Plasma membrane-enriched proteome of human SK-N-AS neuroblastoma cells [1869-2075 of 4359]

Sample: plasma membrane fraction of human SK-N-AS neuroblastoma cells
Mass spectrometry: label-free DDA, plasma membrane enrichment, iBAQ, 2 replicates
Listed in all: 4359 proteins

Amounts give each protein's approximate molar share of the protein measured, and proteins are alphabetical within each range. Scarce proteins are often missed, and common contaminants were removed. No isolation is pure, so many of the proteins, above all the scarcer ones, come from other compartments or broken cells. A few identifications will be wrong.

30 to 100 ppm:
gene,accession,protein name,annotated in
AKAP1,Q92667,"A-kinase anchor protein 1, mitochondrial",mitochondrion
AP1AR,Q63HQ0,AP-1 complex-associated regulatory protein,Golgi and late endosome
ARPC5,O15511,Actin-related protein 2/3 complex subunit 5,cytoplasm and cytoskeleton
ATP11B,Q9Y2G3,Phospholipid-transporting ATPase IF,recycling endosome membrane and early endosome
ATP7A,Q04656,Copper-transporting ATPase 1,Golgi and cell membrane
ATP9A,O75110,Probable phospholipid-transporting ATPase IIA,early endosome membrane and recycling endosome membrane
C4B,P0C0L5,Complement C4-B,secreted and synapse
CD302,Q8IX05,CD302 antigen,membrane and cell projection
CHMP2A,O43633,Charged multivesicular body protein 2a,late endosome membrane and nucleus
COMMD3,Q9UBI1,COMM domain-containing protein 3,cytoplasm and nucleus
COX11,Q9Y6N1,"Cytochrome c oxidase assembly protein COX11, mitochondrial",mitochondrion
CPA4,Q9UI42,Carboxypeptidase A4,secreted
CRTAP,O75718,Cartilage-associated protein,secreted and extracellular space
CTNNBL1,Q8WYA6,Beta-catenin-like protein 1,nucleus and cytoplasm
DDX56,Q9NY93,Probable ATP-dependent RNA helicase DDX56,nucleus and nucleolus
DIPK2A,Q8NDZ4,Divergent protein kinase domain 2A,cytoplasmic vesicle and copi-coated vesicle
DKC1,O60832,H/ACA ribonucleoprotein complex subunit DKC1,nucleus and nucleolus
DRAM2,Q6UX65,DNA damage-regulated autophagy modulator protein 2,lysosome and photoreceptor inner segment
DUT,P33316,"Deoxyuridine 5'-triphosphate nucleotidohydrolase, mitochondrial",nucleus and mitochondrion
EHHADH,Q08426,Peroxisomal bifunctional enzyme,peroxisome
EIF3G,O75821,Eukaryotic translation initiation factor 3 subunit G,cytoplasm and nucleus
EIF4H,Q15056,Eukaryotic translation initiation factor 4H,cytoplasm and perinuclear region
ENY2,Q9NPA8,Transcription and mRNA export factor ENY2,nucleus and nucleoplasm
ERMP1,Q7Z2K6,Endoplasmic reticulum metallopeptidase 1,endoplasmic reticulum
EXOSC2,Q13868,Exosome complex component RRP4,cytoplasm and nucleus
F2R,P25116,Proteinase-activated receptor 1,cell membrane
FEN1,P39748,Flap endonuclease 1,nucleus and nucleolus
FKBP4,Q02790,Peptidyl-prolyl cis-trans isomerase FKBP4,cytoplasm and cytosol
FUS,P35637,RNA-binding protein FUS,nucleus
GPR89B/GPR89A,P0CG08,Golgi pH regulator B,Golgi
GRPEL1,Q9HAV7,"GrpE protein homolog 1, mitochondrial",mitochondrion
H2AC18/H2AC20,Q6FI13,Histone H2A type 2-A,nucleus and chromosome
HAS2,Q92819,Hyaluronan synthase 2,cell membrane and endoplasmic reticulum
HEG1,Q9ULI3,Protein HEG homolog 1,cell membrane and cell junction
ITPR1,Q14643,"Inositol 1,4,5-trisphosphate-gated calcium channel ITPR1",endoplasmic reticulum and cytoplasmic vesicle
KPNA6,O60684,Importin subunit alpha-7,
LGALS3BP,Q08380,Galectin-3-binding protein,secreted and extracellular space
LMBRD2,Q68DH5,G-protein coupled receptor-associated protein LMBRD2,cell membrane
LRRC57,Q8N9N7,Leucine-rich repeat-containing protein 57,membrane
LRRC8B,Q6P9F7,Volume-regulated anion channel subunit LRRC8B,cell membrane and endoplasmic reticulum
MBTPS2,O43462,Membrane-bound transcription factor site-2 protease,membrane and cytoplasm
MCM4,P33991,DNA replication licensing factor MCM4,nucleus and chromosome
MCM7,P33993,DNA replication licensing factor MCM7,nucleus and chromosome
MFN1,Q8IWA4,Mitofusin-1,mitochondrion and cytoplasm
MFN2,O95140,Mitofusin-2,mitochondrion
MGRN1,O60291,E3 ubiquitin-protein ligase MGRN1,early endosome and cytoplasm
MRPS18A,Q9NVS2,Large ribosomal subunit protein mL66,mitochondrion
MRS2,Q9HD23,"Magnesium transporter MRS2 homolog, mitochondrial",mitochondrion
MRTO4,Q9UKD2,mRNA turnover protein 4 homolog,nucleus and nucleolus
MTCH1,Q9NZJ7,Mitochondrial carrier homolog 1,mitochondrion
MVB12A,Q96EY5,Multivesicular body subunit 12A,cytoplasm and nucleus
NACA,E9PAV3,"Nascent polypeptide-associated complex subunit alpha, muscle-specific form",cytoplasm and nucleus
NAP1L4,Q99733,Nucleosome assembly protein 1-like 4,nucleus and cytoplasm
NCEH1,Q6PIU2,Neutral cholesterol ester hydrolase 1,cell membrane and microsome
NOL6,Q9H6R4,Nucleolar protein 6,nucleus and nucleolus
NOP10,Q9NPE3,H/ACA ribonucleoprotein complex subunit 3,nucleus and nucleolus
ORAI1,Q96D31,Calcium release-activated calcium channel protein 1,cell membrane and basolateral cell membrane
ORMDL2,Q53FV1,ORM1-like protein 2,endoplasmic reticulum
OS9,Q13438,Protein OS-9,endoplasmic reticulum
PCNA,P12004,Proliferating cell nuclear antigen,nucleus
PITPNB,P48739,Phosphatidylinositol transfer protein beta isoform,Golgi and endoplasmic reticulum
POLR1D,P0DPB6,DNA-directed RNA polymerases I and III subunit RPAC2,nucleus and nucleolus
PSMB5,P28074,Proteasome subunit beta type-5,cytoplasm and nucleus
PSMD1,Q99460,26S proteasome non-ATPase regulatory subunit 1,
PSMD14,O00487,26S proteasome non-ATPase regulatory subunit 14,
RAB12,Q6IQ22,Ras-related protein Rab-12,recycling endosome membrane and lysosome
RABL3,Q5HYI8,Rab-like protein 3,
RANBP6,O60518,Ran-binding protein 6,cytoplasm and nucleus
RBM4/RBM4B,Q9BWF3,RNA-binding protein 4,nucleus and nucleolus
RCE1,Q9Y256,CAAX prenyl protease 2,endoplasmic reticulum
RET,P07949,Proto-oncogene tyrosine-protein kinase receptor Ret,cell membrane and endosome membrane
RFFL,Q8WZ73,E3 ubiquitin-protein ligase rififylin,cytoplasm and cytosol
RHOQ,P17081,Rho-related GTP-binding protein RhoQ,cytoplasm and cell membrane
RRBP1,Q9P2E9,Ribosome-binding protein 1,endoplasmic reticulum
RTCB,Q9Y3I0,RNA-splicing ligase RtcB homolog,nucleus and cytoplasm
RUSF1,Q96GQ5,RUS family member 1,membrane
SAE1,Q9UBE0,SUMO-activating enzyme subunit 1,nucleus
SAP18,O00422,Histone deacetylase complex subunit SAP18,nucleus and cytoplasm
SEC24C,P53992,Protein transport protein Sec24C,cytoplasmic vesicle and copii-coated vesicle membrane
SEMA4C,Q9C0C4,Semaphorin-4C,postsynaptic density membrane and cytoplasmic vesicle
SLC25A33,Q9BSK2,Solute carrier family 25 member 33,mitochondrion
SNX3,O60493,Sorting nexin-3,early endosome and cytoplasmic vesicle
SPG21,Q9NZD8,Maspardin,cytoplasm and cytosol
SPPL2B,Q8TCT7,Signal peptide peptidase-like 2B,cell membrane and Golgi
SRC,P12931,Proto-oncogene tyrosine-protein kinase Src,cell membrane and mitochondrion
ST13/ST13P5/ST13P4,P50502,Hsc70-interacting protein,cytoplasm
STAU1,O95793,Double-stranded RNA-binding protein Staufen homolog 1,cytoplasm and rough endoplasmic reticulum
SYT1,P21579,Synaptotagmin-1,cytoplasmic vesicle and secretory vesicle membrane
TARDBP,Q13148,TAR DNA-binding protein 43,nucleus and cytoplasm
TJP2,Q9UDY2,Tight junction protein 2,cell junction and adherens junction
TOR1B,O14657,Torsin-1B,endoplasmic reticulum and nucleus
TRMT10C,Q7L0Y3,tRNA methyltransferase 10 homolog C,mitochondrion
TTYH2,Q9BSA4,Protein tweety homolog 2,cell membrane
UGP2,Q16851,UTP--glucose-1-phosphate uridylyltransferase,cytoplasm
USP39,Q53GS9,Ubiquitin carboxyl-terminal hydrolase 39,nucleus
VPS26A,O75436,Vacuolar protein sorting-associated protein 26A,cytoplasm and endosome membrane
VTA1,Q9NP79,Vacuolar protein sorting-associated protein VTA1 homolog,cytoplasm and endosome membrane
XPO5,Q9HAV4,Exportin-5,nucleus and cytoplasm
ZDHHC5,Q9C0B5,Palmitoyltransferase ZDHHC5,cell membrane and synapse
ZFPL1,O95159,Zinc finger protein-like 1,Golgi

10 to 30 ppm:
symbol,protein id,protein,annotated in
AATF,Q9NY61,Protein AATF,nucleus and nucleolus
ABCF2,Q9UG63,ATP-binding cassette sub-family F member 2,
ADH5,P11766,Alcohol dehydrogenase class-3,cytoplasm
AHNAK2,Q8IVF2,Protein AHNAK2,nucleus
ALG6,Q9Y672,"Dolichyl pyrophosphate Man9GlcNAc2 alpha-1,3-glucosyltransferase",endoplasmic reticulum
ANK3,Q12955,Ankyrin-3,cytoplasm and cytoskeleton
APLP2,Q06481,Amyloid beta precursor like protein 2,cell membrane and nucleus
ARMC1,Q9NVT9,Armadillo repeat-containing protein 1,cytoplasm and mitochondrion
ARPC1A,Q92747,Actin-related protein 2/3 complex subunit 1A,cytoplasm and cytoskeleton
ATG9A,Q7Z3C6,Autophagy-related protein 9A,preautophagosomal structure membrane and cytoplasmic vesicle
ATP1A2,P50993,Sodium/potassium-transporting ATPase subunit alpha-2,membrane and cell membrane
B3GALT6,Q96L58,"Beta-1,3-galactosyltransferase 6",Golgi
B4GALT4,O60513,"Beta-1,4-galactosyltransferase 4",Golgi and secreted
B9D2,Q9BPU9,B9 domain-containing protein 2,cytoplasm and cytoskeleton
BCAM,P50895,Basal cell adhesion molecule,cell membrane
C1GALT1,Q9NS00,Glycoprotein-N-acetylgalactosamine 3-beta-galactosyltransferase 1,membrane
CADM4,Q8NFZ8,Cell adhesion molecule 4,membrane
CCN1,O00622,CCN family member 1,secreted
CDKN2AIPNL,Q96HQ2,CDKN2AIP N-terminal-like protein,
CLIC4,Q9Y696,Chloride intracellular channel protein 4,cytoplasm and cytoskeleton
CNPY3,Q9BT09,Protein canopy homolog 3,endoplasmic reticulum
CNTNAP1,P78357,Contactin-associated protein 1,membrane and cell junction
COMTD1,Q86VU5,Catechol O-methyltransferase domain-containing protein 1,membrane
CPSF6,Q16630,Cleavage and polyadenylation specificity factor subunit 6,nucleus and nucleoplasm
CRCP,O75575,DNA-directed RNA polymerase III subunit RPC9,nucleus and cell membrane
DCTN2,Q13561,Dynactin subunit 2,cytoplasm and cytoskeleton
DDAH1,O94760,"N(G),N(G)-dimethylarginine dimethylaminohydrolase 1",
DGAT1,O75907,Diacylglycerol O-acyltransferase 1,endoplasmic reticulum
DNAJA2,O60884,DnaJ homolog subfamily A member 2,membrane
ECI2,O75521,Enoyl-CoA delta isomerase 2,mitochondrion and peroxisome
ELMOD2,Q8IZ81,ELMO domain-containing protein 2,
EPHX1,P07099,Epoxide hydrolase 1,microsome membrane and endoplasmic reticulum
EXOSC9,Q06265,Exosome complex component RRP45,cytoplasm and nucleus
FNDC3B,Q53EP0,Fibronectin type III domain-containing protein 3B,membrane
GATD3,P0DPI2,"Glutamine amidotransferase-like class 1 domain-containing protein 3, mitochondrial",mitochondrion
GET3,O43681,ATPase GET3,cytoplasm and endoplasmic reticulum
GHITM,Q9H3K2,Growth hormone-inducible transmembrane protein,mitochondrion
GLUD1/GLUD2,P00367,"Glutamate dehydrogenase 1, mitochondrial",mitochondrion and endoplasmic reticulum
GNPTG,Q9UJJ9,N-acetylglucosamine-1-phosphotransferase subunit gamma,secreted and Golgi
GRN,P28799,Progranulin,secreted and lysosome
GRWD1,Q9BQ67,Glutamate-rich WD repeat-containing protein 1,nucleus and nucleolus
HSDL1,Q3SXM5,Inactive hydroxysteroid dehydrogenase-like protein 1,mitochondrion
HSPA13,P48723,Heat shock 70 kDa protein 13,microsome and endoplasmic reticulum
HYPK,Q9NX55,Huntingtin-interacting protein K,nucleus and cytoplasm
IQGAP3,Q86VI3,Ras GTPase-activating-like protein IQGAP3,
LEPROT,O15243,Leptin receptor gene-related protein,Golgi and endosome membrane
LRRC4B,Q9NT99,Leucine-rich repeat-containing protein 4B,membrane and presynaptic cell membrane
LSAMP,Q13449,Limbic system-associated membrane protein,cell membrane
LSM4,Q9Y4Z0,U6 snRNA-associated Sm-like protein LSm4,nucleus
MARVELD1,Q9BSK0,MARVEL domain-containing protein 1,cell membrane and cytoplasm
MBD3,O95983,Methyl-CpG-binding domain protein 3,nucleus and chromosome
MFGE8,Q08431,Lactadherin,membrane and secreted
MFSD14B/MFSD14CP,Q5SR56,Hippocampus abundant transcript-like protein 1,membrane
MOXD1,Q6UVY6,DBH-like monooxygenase protein 1,endoplasmic reticulum
MPRIP,Q6WCQ1,Myosin phosphatase Rho-interacting protein,cytoplasm and cytoskeleton
MREG,Q8N565,Melanoregulin,apical cell membrane and melanosome membrane
NDC1,Q9BTX1,Nucleoporin NDC1,nucleus and nuclear pore complex
NFXL1,Q6ZNB6,NF-X1-type zinc finger protein NFXL1,membrane
NIPSNAP2,O75323,Protein NipSnap homolog 2,mitochondrion
NOP16,Q9Y3C1,Nucleolar protein 16,nucleus and nucleolus
PDCD11,Q14690,Protein RRP5 homolog,nucleus and nucleolus
PGD,P52209,"6-phosphogluconate dehydrogenase, decarboxylating",cytoplasm
PNPLA6,Q8IY17,Patatin-like phospholipase domain-containing protein 6,endoplasmic reticulum
POLR1C,O15160,DNA-directed RNA polymerases I and III subunit RPAC1,nucleus and nucleolus
POLR2H,P52434,"DNA-directed RNA polymerases I, II, and III subunit RPABC3",nucleus and nucleolus
PRKACA,P17612,cAMP-dependent protein kinase catalytic subunit alpha,cytoplasm and cell membrane
PRKAR2A,P13861,cAMP-dependent protein kinase type II-alpha regulatory subunit,cytoplasm and cell membrane
PRKRA,O75569,Interferon-inducible double-stranded RNA-dependent protein kinase activator A,cytoplasm and perinuclear region
PSMC3,P17980,26S proteasome regulatory subunit 6A,cytoplasm and nucleus
PSMD12,O00232,26S proteasome non-ATPase regulatory subunit 12,
PSMF1,Q92530,Proteasome inhibitor PI31 subunit,cytoplasm and endoplasmic reticulum
PUF60,Q9UHX1,Poly(U)-binding-splicing factor PUF60,nucleus
QARS1,P47897,Glutamine--tRNA ligase,cytoplasm and cytosol
RAVER1,Q8IY67,Ribonucleoprotein PTB-binding 1,nucleus and cytoplasm
RNF149,Q8NC42,E3 ubiquitin-protein ligase RNF149,membrane
RNF150,Q9ULK6,RING finger protein 150,membrane
RPF2,Q9H7B2,Ribosome production factor 2 homolog,nucleus and nucleolus
SCP2,P22307,Sterol carrier protein 2,peroxisome and cytoplasm
SEC13,P55735,Protein SEC13 homolog,cytoplasmic vesicle and copii-coated vesicle membrane
SELENOS,Q9BQE4,Selenoprotein S,endoplasmic reticulum and cytoplasm
SEZ6L2,Q6UXD5,Seizure 6-like protein 2,cell membrane and endoplasmic reticulum
SF1,Q15637,Splicing factor 1,nucleus
SKIC8,Q9GZS3,Superkiller complex protein 8,nucleus and cytoplasm
SLC19A2,O60779,Thiamine transporter 1,cell membrane
SLC9A6,Q92581,Sodium/hydrogen exchanger 6,endosome membrane and recycling endosome membrane
SNAP29,O95721,Synaptosomal-associated protein 29,cytoplasm and Golgi
SNRNP70,P08621,U1 small nuclear ribonucleoprotein 70 kDa,nucleus and nucleoplasm
SNRPF,P62306,Small nuclear ribonucleoprotein F,cytoplasm and cytosol
SNX27,Q96L92,Sorting nexin-27,early endosome membrane and cytoplasm
SRSF11,Q05519,Serine/arginine-rich splicing factor 11,nucleus
STUB1,Q9UNE7,E3 ubiquitin-protein ligase CHIP,cytoplasm and nucleus
SVIL,O95425,Supervillin,cell membrane and cytoplasm
TDRKH,Q9Y2W6,Tudor and KH domain-containing protein,cytoplasm and mitochondrion
TFB2M,Q9H5Q4,"Dimethyladenosine transferase 2, mitochondrial",mitochondrion
TMEM259,Q4ZIN3,Membralin,endoplasmic reticulum
TOMM40L,Q969M1,Mitochondrial import receptor subunit TOM40B,mitochondrion
TOR3A,Q9H497,Torsin-3A,cytoplasm and endoplasmic reticulum
TPM2,P07951,Tropomyosin beta chain,cytoplasm and cytoskeleton
TPRKB,Q9Y3C4,EKC/KEOPS complex subunit TPRKB,cytoplasm and cytosol
TRAPPC5,Q8IUR0,Trafficking protein particle complex subunit 5,Golgi and endoplasmic reticulum
TRPM4,Q8TD43,Transient receptor potential cation channel subfamily M member 4,cell membrane and endoplasmic reticulum
TSPAN13,O95857,Tetraspanin-13,membrane
TUBA1C,Q9BQE3,Tubulin alpha-1C chain,cytoplasm and cytoskeleton
USE1,Q9NZ43,Vesicle transport protein USE1,endoplasmic reticulum
VPS16,Q9H269,Vacuolar protein sorting-associated protein 16 homolog,late endosome membrane and lysosome
VPS37C,A5D8V6,Vacuolar protein sorting-associated protein 37C,late endosome membrane
ZC3HC1,Q86WB0,Zinc finger C3HC-type protein 1,nucleus